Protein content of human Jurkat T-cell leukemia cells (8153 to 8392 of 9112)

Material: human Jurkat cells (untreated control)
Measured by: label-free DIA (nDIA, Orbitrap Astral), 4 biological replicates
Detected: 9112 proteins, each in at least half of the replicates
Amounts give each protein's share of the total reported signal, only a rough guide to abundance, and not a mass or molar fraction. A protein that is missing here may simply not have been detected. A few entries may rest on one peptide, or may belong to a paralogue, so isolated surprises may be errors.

DNAJC30  2.6 ppm
TENT4A  2.6 ppm
NSD1  2.6 ppm
FAM53C  2.6 ppm
METTL15P1  2.6 ppm
TMOD2  2.6 ppm
PIGA  2.6 ppm
FAM76A  2.6 ppm
DGKQ  2.6 ppm
SLC46A3  2.6 ppm
TGDS  2.6 ppm
JUN  2.6 ppm
BATF3  2.5 ppm
TUBD1  2.5 ppm
CCPG1  2.5 ppm
SLC25A30  2.5 ppm
TIGD1  2.5 ppm
CHST11  2.5 ppm
ZNF672  2.5 ppm
TAF4B  2.5 ppm
TNFAIP3  2.5 ppm
ZBTB24  2.5 ppm
ELAC1  2.5 ppm
ZNF777  2.5 ppm
WWC1  2.5 ppm
PITPNM2  2.5 ppm
KIAA1549  2.5 ppm
TESMIN  2.5 ppm
ZNF611  2.5 ppm
CCDC85B  2.5 ppm
BICRAL  2.5 ppm
ATG14  2.5 ppm
FZD6  2.5 ppm
PHF11  2.5 ppm
AFF3  2.5 ppm
BDP1  2.5 ppm
ZSCAN31  2.5 ppm
ANKRD36C  2.5 ppm
ZMYM6  2.5 ppm
SLX4IP  2.5 ppm
STON2  2.5 ppm
PDIK1L  2.5 ppm
USP41  2.5 ppm
COX10  2.5 ppm
GRAMD1B  2.5 ppm
LTBP4  2.5 ppm
ERCC8  2.5 ppm
GMCL1  2.5 ppm
MSANTD7  2.5 ppm
ARHGAP44  2.5 ppm
NEIL3  2.5 ppm
ZCCHC2  2.5 ppm
CCDC77  2.5 ppm
TMEM248  2.5 ppm
FBXW8  2.5 ppm
FOXJ2  2.5 ppm
ZNF91  2.5 ppm
ATXN7L2  2.4 ppm
NDFIP1  2.4 ppm
NAPB  2.4 ppm
BRF2  2.4 ppm
PPM1L  2.4 ppm
USP9Y  2.4 ppm
CLIP4  2.4 ppm
TTC39B  2.4 ppm
BRSK2  2.4 ppm
TMEM39A  2.4 ppm
CEP162  2.4 ppm
ZNF317  2.4 ppm
ATP7B  2.4 ppm
ZNF114  2.4 ppm
TUB  2.4 ppm
FAM185A  2.4 ppm
PLIN2  2.4 ppm
MFSD9  2.4 ppm
SALL3  2.4 ppm
CREM  2.4 ppm
FBXW5  2.4 ppm
SP4  2.4 ppm
MTURN  2.4 ppm
CBFA2T2  2.4 ppm
HOMER2  2.4 ppm
ARHGAP21  2.4 ppm
GUCD1  2.4 ppm
ZSCAN21  2.4 ppm
DBP  2.4 ppm
LSM10  2.4 ppm
TSNARE1  2.4 ppm
UST  2.4 ppm
USP43  2.4 ppm
NIPA2  2.4 ppm
AKIRIN1  2.4 ppm
MKRN3  2.4 ppm
CHST2  2.4 ppm
ZNF597  2.4 ppm
LYSMD3  2.4 ppm
ZFP62  2.4 ppm
WDR72  2.4 ppm
KMT2E  2.4 ppm
TMEM17  2.4 ppm
TNIK  2.4 ppm
TRAF3IP2  2.4 ppm
C11orf96  2.4 ppm
SLC39A8  2.4 ppm
AKAP5  2.4 ppm
PLCB1  2.4 ppm
TCAIM  2.4 ppm
TNFAIP8L1  2.4 ppm
TMEM143  2.4 ppm
PRKAB2  2.4 ppm
PER2  2.4 ppm
GPLD1  2.3 ppm
SLC22A9  2.3 ppm
ZNF550  2.3 ppm
DNAJB9  2.3 ppm
ZNF653  2.3 ppm
KCTD17  2.3 ppm
BBS1  2.3 ppm
ZNF280D  2.3 ppm
HROB  2.3 ppm
ESRRB  2.3 ppm
TRIM35  2.3 ppm
ZNF460  2.3 ppm
ZNF518A  2.3 ppm
VCPKMT  2.3 ppm
PRMT2  2.3 ppm
UNC50  2.3 ppm
SLC22A5  2.3 ppm
ZNF282  2.3 ppm
ZSCAN18  2.3 ppm
NFE2L1  2.3 ppm
NABP1  2.3 ppm
NBDY  2.3 ppm
RASSF4  2.3 ppm
GLI3  2.3 ppm
PHF12  2.3 ppm
TCF19  2.3 ppm
GXYLT2  2.3 ppm
JAK3  2.3 ppm
SNAPC5  2.3 ppm
TCAF2  2.3 ppm
SULT1B1  2.3 ppm
CDR2L  2.3 ppm
HOXC10  2.3 ppm
TAF1D  2.3 ppm
ZNF711  2.3 ppm
ADGRA3  2.3 ppm
BBS9  2.3 ppm
ZNF839  2.3 ppm
ASNSD1  2.3 ppm
ZNF16  2.2 ppm
CSRP2  2.2 ppm
MEGF9  2.2 ppm
ZNF845  2.2 ppm
CEP112  2.2 ppm
ZNF771  2.2 ppm
MELTF  2.2 ppm
CCDC92B  2.2 ppm
DNM1  2.2 ppm
FAM199X  2.2 ppm
MYBL1  2.2 ppm
TRIM59  2.2 ppm
ZGRF1  2.2 ppm
DMTF1  2.2 ppm
YDJC  2.2 ppm
MKS1  2.2 ppm
TNFSF15  2.2 ppm
CHSY3  2.2 ppm
FNDC3B  2.2 ppm
PHOSPHO2  2.2 ppm
MTF1  2.2 ppm
CD164  2.2 ppm
ZNF71  2.2 ppm
KRT23  2.2 ppm
ZNF195  2.2 ppm
ZNF483  2.2 ppm
RORA  2.2 ppm
SHANK3  2.2 ppm
FERRY3  2.2 ppm
CCDC168  2.2 ppm
DOC2A  2.2 ppm
MANBAL  2.2 ppm
RTL10  2.2 ppm
ZNF548  2.2 ppm
KIF26A  2.2 ppm
HMGXB3  2.2 ppm
COQ10A  2.1 ppm
CCNT2  2.1 ppm
ARV1  2.1 ppm
ZNF480  2.1 ppm
APPBP2  2.1 ppm
HS6ST1  2.1 ppm
FADS3  2.1 ppm
ZNF260  2.1 ppm
NLRP1  2.1 ppm
PRKG2  2.1 ppm
TXNDC16  2.1 ppm
TLCD1  2.1 ppm
FAAP24  2.1 ppm
MIGA1  2.1 ppm
TMEM53  2.1 ppm
MYNN  2.1 ppm
SLC8B1  2.1 ppm
CHAC1  2.1 ppm
SMC1B  2.1 ppm
SLC7A5P1  2.1 ppm
TM2D1  2.1 ppm
ZBED6  2.1 ppm
NPRL2  2.1 ppm
RNF13  2.1 ppm
FEM1A  2.1 ppm
C22orf39  2.1 ppm
HHIP  2.1 ppm
ZNF618  2.1 ppm
SENP2  2.1 ppm
BTG3  2.1 ppm
SLC25A28  2.1 ppm
HMSD  2.1 ppm
ZFP92  2.1 ppm
ATP23  2.1 ppm
ZNF408  2.1 ppm
RORB  2.1 ppm
KRBA1  2.1 ppm
AUTS2  2.1 ppm
ITPRIPL1  2.1 ppm
TMEM9B  2.1 ppm
SLC29A3  2.1 ppm
ZNF436  2.1 ppm
GARRE1  2.1 ppm
RUBCNL  2.1 ppm
PAQR3  2.1 ppm
LZTS2  2.1 ppm
RNF146  2.1 ppm
PRXL2C  2.1 ppm
METTL25  2 ppm
KLF5  2 ppm
DISP2  2 ppm
TTC31  2 ppm
CCDC88B  2 ppm
TSPYL2  2 ppm